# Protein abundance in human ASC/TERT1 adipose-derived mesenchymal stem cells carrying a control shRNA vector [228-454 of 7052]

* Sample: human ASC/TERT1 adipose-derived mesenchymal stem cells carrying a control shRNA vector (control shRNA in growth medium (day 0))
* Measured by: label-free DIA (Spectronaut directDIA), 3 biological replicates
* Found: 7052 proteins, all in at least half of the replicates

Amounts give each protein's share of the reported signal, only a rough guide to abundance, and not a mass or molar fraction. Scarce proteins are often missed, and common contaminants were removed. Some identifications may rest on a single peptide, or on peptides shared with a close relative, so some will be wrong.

| gene name | share (ppm) |
| --- | --- |
| RPL28 | 700 |
| SFPQ | 700 |
| RPS9 | 690 |
| FABP5 | 690 |
| RPL17 | 680 |
| ARPC5 | 680 |
| RPL34 | 680 |
| PLP2 | 680 |
| ILF3 | 680 |
| MVP | 680 |
| PCBP1 | 670 |
| PRDX3 | 670 |
| PDLIM7 | 670 |
| PPP1CA | 670 |
| PHB2 | 670 |
| DECR1 | 660 |
| RPL7 | 660 |
| IFIT2 | 650 |
| LMAN2 | 650 |
| ERO1A | 650 |
| FKBP1A | 650 |
| H1-4 | 650 |
| TCP1 | 650 |
| KHSRP | 640 |
| ERH | 630 |
| DNAH17 | 630 |
| ITGB1 | 630 |
| PA2G4 | 620 |
| HNRNPA3 | 620 |
| SET | 620 |
| RANBP1 | 620 |
| PDCD6IP | 620 |
| MME | 610 |
| RPS17 | 610 |
| CCT7 | 610 |
| PTMS | 610 |
| PFKP | 610 |
| HSP90AB3P | 610 |
| FUBP1 | 600 |
| RPL10A | 600 |
| IDH1 | 600 |
| COPB2 | 600 |
| SNRPD2 | 600 |
| TKT | 600 |
| XRCC5 | 590 |
| HDGF | 590 |
| RPS11 | 580 |
| YWHAG | 580 |
| RPS10 | 580 |
| RHOC | 580 |
| RPL35 | 570 |
| PARK7 | 570 |
| COL3A1 | 570 |
| HNRNPH1 | 570 |
| CAVIN1 | 570 |
| RPL23 | 570 |
| LMAN1 | 560 |
| MT2A | 560 |
| SHMT2 | 560 |
| CLIC4 | 560 |
| AK2 | 560 |
| TPM3 | 560 |
| SEPTIN9 | 560 |
| ALDOC | 550 |
| EIF4H | 550 |
| APMAP | 550 |
| RPS3A | 540 |
| MYDGF | 540 |
| IQGAP1 | 540 |
| UGDH | 540 |
| PYGM | 540 |
| FLNC | 540 |
| SEPTIN11 | 540 |
| ATIC | 540 |
| GPNMB | 540 |
| ARPC3 | 540 |
| RPL5 | 530 |
| SUB1 | 530 |
| NUTF2 | 530 |
| RPL35A | 520 |
| TMSB10 | 520 |
| MTHFD1 | 520 |
| RPL4 | 520 |
| LMNB1 | 520 |
| MANF | 520 |
| MYOF | 520 |
| CD59 | 510 |
| PLOD1 | 510 |
| RPS27 | 510 |
| RUVBL2 | 510 |
| RPS21 | 510 |
| SEC23A | 510 |
| NONO | 510 |
| ANXA11 | 500 |
| ACTR2 | 500 |
| PGD | 500 |
| RPS4X | 500 |
| LAMP1 | 500 |
| ATP1A1 | 500 |
| RPS15A | 500 |
| COLGALT1 | 490 |
| RUVBL1 | 490 |
| PSMA5 | 490 |
| COPA | 490 |
| RBMX | 490 |
| SEPTIN2 | 490 |
| CAV1 | 490 |
| GPI | 490 |
| MYO1C | 490 |
| CCT2 | 490 |
| CRTAP | 480 |
| CCT4 | 480 |
| RPL10 | 480 |
| PSMA4 | 480 |
| PGLS | 480 |
| COTL1 | 480 |
| RPS28 | 480 |
| ACAT1 | 480 |
| CAPNS1 | 480 |
| COPG1 | 480 |
| HNRNPL | 470 |
| ALCAM | 470 |
| CORO1C | 470 |
| SEC31A | 470 |
| CTSD | 460 |
| GARS1 | 460 |
| LGALS3 | 460 |
| YARS1 | 460 |
| NT5E | 460 |
| FKBP5 | 460 |
| RAP1B | 460 |
| DYNC1H1 | 460 |
| GSR | 460 |
| AP1B1 | 460 |
| DPYSL3 | 450 |
| IARS1 | 450 |
| XRCC6 | 450 |
| CBR1 | 450 |
| IMPDH2 | 450 |
| EHD4 | 450 |
| GPX1 | 450 |
| RPP38 | 440 |
| UBE2V1 | 440 |
| TBCA | 440 |
| DBI | 440 |
| CAPN2 | 440 |
| TMED10 | 440 |
| HEXB | 440 |
| USO1 | 440 |
| RPL37A | 430 |
| ZYX | 430 |
| PYGB | 430 |
| PAFAH1B2 | 430 |
| ETFA | 430 |
| RPS13 | 430 |
| ARCN1 | 430 |
| RAB11B | 420 |
| HADHB | 420 |
| ADH5 | 420 |
| HADHA | 420 |
| FKBP2 | 420 |
| STIP1 | 420 |
| PDLIM1 | 410 |
| PGM1 | 410 |
| EIF3F | 410 |
| RRBP1 | 410 |
| DDX39A | 410 |
| CS | 410 |
| HMGA1 | 410 |
| CDC37 | 410 |
| AARS1 | 410 |
| PABPC4 | 410 |
| EIF3C | 410 |
| CAPZA1 | 410 |
| UBE2N | 410 |
| ALDH9A1 | 410 |
| DYRK4 | 410 |
| CACYBP | 410 |
| H6PD | 400 |
| PEA15 | 400 |
| COL6A1 | 400 |
| HSPH1 | 400 |
| CTHRC1 | 400 |
| ETF1 | 400 |
| GLO1 | 400 |
| FKBP4 | 400 |
| SYNCRIP | 400 |
| DDX39B | 400 |
| FAM114A1 | 400 |
| CTTN | 400 |
| RPS24 | 400 |
| COX5B | 400 |
| NAV1 | 390 |
| SEC13 | 390 |
| RPL32 | 390 |
| CAST | 390 |
| PLOD3 | 390 |
| ACSL1 | 390 |
| NACA | 390 |
| GBE1 | 390 |
| PSMD13 | 390 |
| COL6A2 | 390 |
| PSMC1 | 380 |
| COX7A2 | 380 |
| PSMB6 | 380 |
| DYNC1I2 | 380 |
| EIF3B | 380 |
| PAFAH1B1 | 380 |
| RPN2 | 380 |
| HNRNPD | 370 |
| HNRNPAB | 370 |
| CACNG6 | 370 |
| CNN2 | 370 |
| SRP9 | 370 |
| PSMB7 | 370 |
| PALLD | 370 |
| PEBP1 | 370 |
| ANP32A | 370 |
| CPNE3 | 370 |
| RTCB | 370 |
| UBE2L3 | 360 |
| GOT2 | 360 |
| S100A10 | 360 |
| CAPN1 | 360 |
| NME1 | 360 |
| S100A6 | 360 |
| PTBP1 | 360 |